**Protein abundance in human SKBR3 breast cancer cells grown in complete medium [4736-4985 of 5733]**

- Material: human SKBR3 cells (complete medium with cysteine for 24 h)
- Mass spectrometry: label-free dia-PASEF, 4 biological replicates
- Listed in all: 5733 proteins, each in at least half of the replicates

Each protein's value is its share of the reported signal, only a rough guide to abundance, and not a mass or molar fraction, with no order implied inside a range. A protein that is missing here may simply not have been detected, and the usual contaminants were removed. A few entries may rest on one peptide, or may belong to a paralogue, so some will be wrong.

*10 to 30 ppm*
Symbol,Protein name
AMMECR1L,AMMECR1-like protein
BABAM2,BRISC and BRCA1-A complex member 2
CDKN2B,Cyclin-dependent kinase 4 inhibitor B
CTR9,RNA polymerase-associated protein CTR9 homolog
HDAC5,Histone deacetylase 5
LRATD2,Protein LRATD2
MIER3,Mesoderm induction early response protein 3
MRPL30,Large ribosomal subunit protein uL30m
MUL1,Mitochondrial ubiquitin ligase activator of NFKB 1
NSUN4,5-cytosine rRNA methyltransferase NSUN4
OVOL2,Transcription factor Ovo-like 2
PIGS,GPI-anchor transamidase component PIGS
PYURF,"Protein preY, mitochondrial"
SDHAF4,"Succinate dehydrogenase assembly factor 4, mitochondrial"
SLC1A4,Neutral amino acid transporter A
TEP1,Telomerase protein component 1
XRCC4,DNA repair protein XRCC4

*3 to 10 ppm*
Gene name,Protein
ABCC1,Multidrug resistance-associated protein 1
ABL1,Tyrosine-protein kinase ABL1
ABRACL,Costars family protein ABRACL
ACTR1B,Beta-centractin
ADGRG1,Adhesion G-protein coupled receptor G1
ADO,2-aminoethanethiol dioxygenase
AFF1,AF4/FMR2 family member 1
ALDH1B1,"Aldehyde dehydrogenase X, mitochondrial"
ALG2,"Alpha-1,3/1,6-mannosyltransferase ALG2"
AMBRA1,Activating molecule in BECN1-regulated autophagy protein 1
AMMECR1,Nuclear protein AMMECR1
ANAPC7,Anaphase-promoting complex subunit 7
ANKFY1,Rabankyrin-5
ARB2A,Cotranscriptional regulator ARB2A
ARL14EP,ARL14 effector protein
ARMC10,Armadillo repeat-containing protein 10
ASH1L,Histone-lysine N-methyltransferase ASH1L
ATG13,Autophagy-related protein 13
ATG5,Autophagy protein 5
ATRN,Attractin
BAK1,Bcl-2 homologous antagonist/killer
BLZF1,Golgin-45
BRD9,Bromodomain-containing protein 9
BRMS1L,Breast cancer metastasis-suppressor 1-like protein
C11orf68,UPF0696 protein C11orf68
C16orf87,UPF0547 protein C16orf87
C17orf75,Protein Njmu-R1
CABIN1,Calcineurin-binding protein cabin-1
CCDC85B,Coiled-coil domain-containing protein 85B
CCDC93,Coiled-coil domain-containing protein 93
CCSER1,Serine-rich coiled-coil domain-containing protein 1
CDC123,Translation initiation factor eIF2 assembly protein
CDC25B,M-phase inducer phosphatase 2
CDC42EP2,Cdc42 effector protein 2
CENPE,Centromere-associated protein E
CEP192,Centrosomal protein of 192 kDa
CHCHD5,Coiled-coil-helix-coiled-coil-helix domain-containing protein 5
CIT,Citron Rho-interacting kinase
CKAP2L,Cytoskeleton-associated protein 2-like
CLCN3,H(+)/Cl(-) exchange transporter 3
CLSTN1,Calsyntenin-1
CNKSR1,Connector enhancer of kinase suppressor of ras 1
CSNK2A2,Casein kinase II subunit alpha'
CUEDC1,CUE domain-containing protein 1
CWC25,Pre-mRNA-splicing factor CWC25 homolog
DCAF6,DDB1- and CUL4-associated factor 6
DDX28,Probable ATP-dependent RNA helicase DDX28
DECR2,"Peroxisomal 2,4-dienoyl-CoA reductase [(3E)-enoyl-CoA-producing]"
DERA,Deoxyribose-phosphate aldolase
DHRS7,Dehydrogenase/reductase SDR family member 7
DHX57,Putative ATP-dependent RNA helicase DHX57
DOT1L,"Histone-lysine N-methyltransferase, H3 lysine-79 specific"
DPH5,Diphthine methyl ester synthase
DPP9,Dipeptidyl peptidase 9
DSN1,Kinetochore-associated protein DSN1 homolog
DTL,Denticleless protein homolog
DYRK1A,Dual specificity tyrosine-phosphorylation-regulated kinase 1A
E4F1,Transcription factor E4F1
EEF1AKMT4,EEF1A lysine methyltransferase 4
EHF,ETS homologous factor
EIF2D,Eukaryotic translation initiation factor 2D
EIF4EBP3,Eukaryotic translation initiation factor 4E-binding protein 3
ENGASE,Cytosolic endo-beta-N-acetylglucosaminidase
EPB41L4B,Band 4.1-like protein 4B
ERCC1,DNA excision repair protein ERCC-1
ERCC4,DNA repair endonuclease XPF
ESRRA,Steroid hormone receptor ERR1
EXOC7,Exocyst complex component 7
FAM168A,Protein FAM168A
FBXO28,F-box only protein 28
FLAD1,FAD synthase
FLVCR1,Choline/ethanolamine transporter FLVCR1
FNTB,Protein farnesyltransferase subunit beta
FOXJ2,Forkhead box protein J2
FOXP4,Forkhead box protein P4
FRA10AC1,Protein FRA10AC1
GALNT3,Polypeptide N-acetylgalactosaminyltransferase 3
GALT,Galactose-1-phosphate uridylyltransferase
GBF1,Golgi-specific brefeldin A-resistance guanine nucleotide exchange factor 1
GEN1,Flap endonuclease GEN homolog 1
GOSR2,Golgi SNAP receptor complex member 2
GPAA1,GPI-anchor transamidase component GPAA1
GSK3A,Glycogen synthase kinase-3 alpha
HDAC7,Histone deacetylase 7
HDHD3,Haloacid dehalogenase-like hydrolase domain-containing protein 3
HERC4,Probable E3 ubiquitin-protein ligase HERC4
HIBCH,"3-hydroxyisobutyryl-CoA hydrolase, mitochondrial"
HIKESHI,Protein Hikeshi
HMBOX1,Homeobox-containing protein 1
HOMER3,Homer protein homolog 3
HSPB7,Heat shock protein beta-7
IBA57,"Iron-sulfur cluster assembly factor IBA57, mitochondrial"
ICE1,Little elongation complex subunit 1
IMPACT,Protein IMPACT
INTS6,Integrator complex subunit 6
IPO11,Importin-11
IRAK4,Interleukin-1 receptor-associated kinase 4
KANK1,KN motif and ankyrin repeat domain-containing protein 1
KCTD1,BTB/POZ domain-containing protein KCTD1
KCTD5,BTB/POZ domain-containing protein KCTD5
KDM6A,Lysine-specific demethylase 6A
KHDC4,KH homology domain-containing protein 4
KIAA0513,Uncharacterized protein KIAA0513
KIF20A,Kinesin-like protein KIF20A
KIF3B,Kinesin-like protein KIF3B
KLF3,Krueppel-like factor 3
KLHDC4,Kelch domain-containing protein 4
KRTCAP2,Dolichyl-diphosphooligosaccharide--protein glycosyltransferase subunit KCP2
LITAF,Lipopolysaccharide-induced tumor necrosis factor-alpha factor
MAN2A1,Alpha-mannosidase 2
MB21D2,Nucleotidyltransferase MB21D2
MBIP,MAP3K12-binding inhibitory protein 1
MED13L,Mediator of RNA polymerase II transcription subunit 13-like
MED25,Mediator of RNA polymerase II transcription subunit 25
MED7,Mediator of RNA polymerase II transcription subunit 7
MED9,Mediator of RNA polymerase II transcription subunit 9
MMS19,MMS19 nucleotide excision repair protein homolog
MON2,Protein MON2 homolog
MROH6,Maestro heat-like repeat-containing protein family member 6
MRPL15,Large ribosomal subunit protein uL15m
MRPL20,Large ribosomal subunit protein bL20m
MRPL21,Large ribosomal subunit protein bL21m
MRPL23,Large ribosomal subunit protein uL23m
MRPL37,Large ribosomal subunit protein mL37
MRPL48,Large ribosomal subunit protein mL48
MRPL9,Large ribosomal subunit protein bL9m
MRTFA,Myocardin-related transcription factor A
MTHFD1L,"Monofunctional C1-tetrahydrofolate synthase, mitochondrial"
MTIF2,"Translation initiation factor IF-2, mitochondrial"
MTNAP1,Mitochondrial nucleoid-associated protein 1
NFS1,Cysteine desulfurase
NT5C3B,7-methylguanosine phosphate-specific 5'-nucleotidase
OVOL1,Putative transcription factor Ovo-like 1
PALM2AKAP2,PALM2-AKAP2 fusion protein
PBXIP1,Pre-B-cell leukemia transcription factor-interacting protein 1
PHF8,Histone lysine demethylase PHF8
PHKA2,"Phosphorylase b kinase regulatory subunit alpha, liver isoform"
PHLDB3,Pleckstrin homology-like domain family B member 3
PKNOX1/PKNOX2,Homeobox protein PKNOX1
PLEKHA1,Pleckstrin homology domain-containing family A member 1
PLEKHA8P1,Putative protein PLEKHA9
PLXNB1,Plexin-B1
PM20D2,Xaa-Arg dipeptidase
POFUT1,GDP-fucose protein O-fucosyltransferase 1
POGK,Pogo transposable element with KRAB domain
POLA1,DNA polymerase alpha catalytic subunit
POLM,DNA-directed DNA/RNA polymerase mu
PRAG1,Inactive tyrosine-protein kinase PRAG1
PRPF39,Pre-mRNA-processing factor 39
PRR14L,Protein PRR14L
PTK2,Focal adhesion kinase 1
PTP4A2,Protein tyrosine phosphatase type IVA 2
PTPN14,Tyrosine-protein phosphatase non-receptor type 14
PTPN6,Tyrosine-protein phosphatase non-receptor type 6
PUS1,Pseudouridylate synthase 1 homolog
PWWP2A,PWWP domain-containing protein 2A
PXDN,Peroxidasin homolog
R3HDM1,R3H domain-containing protein 1
RAB31,Ras-related protein Rab-31
RABAC1,Prenylated Rab acceptor protein 1
RABGAP1L,Rab GTPase-activating protein 1-like
RALGPS2,Ras-specific guanine nucleotide-releasing factor RalGPS2
RAPGEF1,Rap guanine nucleotide exchange factor 1
RAPGEF6,Rap guanine nucleotide exchange factor 6
RBM12B,RNA-binding protein 12B
RBM4B,RNA-binding protein 4B
RBSN,Rabenosyn-5
RC3H1,Roquin-1
RCC1L,RCC1-like G exchanging factor-like protein
RDH11,Retinol dehydrogenase 11
RLIM,E3 ubiquitin-protein ligase RLIM
RNF168,E3 ubiquitin-protein ligase RNF168
RPF2,Ribosome production factor 2 homolog
RRP7A,Ribosomal RNA-processing protein 7 homolog A
RSBN1,Lysine-specific demethylase 9
SBNO1,Protein strawberry notch homolog 1
SEC24A,Protein transport protein Sec24A
SEPTIN8,Septin-8
SFXN2,Sideroflexin-2
SGPP1,Sphingosine-1-phosphate phosphatase 1
SH3RF1,E3 ubiquitin-protein ligase SH3RF1
SHCBP1,SHC SH2 domain-binding protein 1
SIL1,Nucleotide exchange factor SIL1
SLC27A3,Long-chain fatty acid transport protein 3
SLC39A6,Zinc transporter ZIP6
SMAD1,Mothers against decapentaplegic homolog 1
SMCR8,Guanine nucleotide exchange protein SMCR8
SMYD5,Protein-lysine N-trimethyltransferase SMYD5
SNF8,Vacuolar-sorting protein SNF8
SREBF2,Sterol regulatory element-binding protein 2
STAG2,Cohesin subunit SA-2
STARD3,StAR-related lipid transfer protein 3
STK11IP,Serine/threonine-protein kinase 11-interacting protein
SULT1A3/SULT1A4,Sulfotransferase 1A3
SYBU,Syntabulin
TAF9B,Transcription initiation factor TFIID subunit 9B
TAOK2,Serine/threonine-protein kinase TAO2
TBC1D2,TBC1 domain family member 2A
TBCEL,Tubulin-specific chaperone cofactor E-like protein
TBL3,Transducin beta-like protein 3
TECPR1,Tectonin beta-propeller repeat-containing protein 1
TEPSIN,AP-4 complex accessory subunit Tepsin
TEX2,Testis-expressed protein 2
TMED1,Transmembrane emp24 domain-containing protein 1
TMEM237,Transmembrane protein 237
TMEM30A,Cell cycle control protein 50A
TNK2,Activated CDC42 kinase 1
TPRKB,EKC/KEOPS complex subunit TPRKB
TRAF2,TNF receptor-associated factor 2
TRIM26,Tripartite motif-containing protein 26
TRIM5,Tripartite motif-containing protein 5
TSC22D3,TSC22 domain family protein 3
TYRO3,Tyrosine-protein kinase receptor TYRO3
TYSND1,Peroxisomal leader peptide-processing protease
UBIAD1,UbiA prenyltransferase domain-containing protein 1
UBN2,Ubinuclein-2
UBOX5,RING finger protein 37
UBR2,E3 ubiquitin-protein ligase UBR2
UBR3,E3 ubiquitin-protein ligase UBR3
UQCC1,Ubiquinol-cytochrome c reductase complex assembly factor 1
UTP15,U3 small nucleolar RNA-associated protein 15 homolog
VAC14,Protein VAC14 homolog
VIPR1,Vasoactive intestinal polypeptide receptor 1
VIRMA,Protein virilizer homolog
VPS37B,Vacuolar protein sorting-associated protein 37B
XAGE2,X antigen family member 2
YAF2,YY1-associated factor 2
YBX2,Y-box-binding protein 2
ZBTB41,Zinc finger and BTB domain-containing protein 41
ZCCHC17,Zinc finger CCHC domain-containing protein 17
ZNF12,Zinc finger protein 12
ZNF597,Zinc finger protein 597
ZNF750,Zinc finger protein 750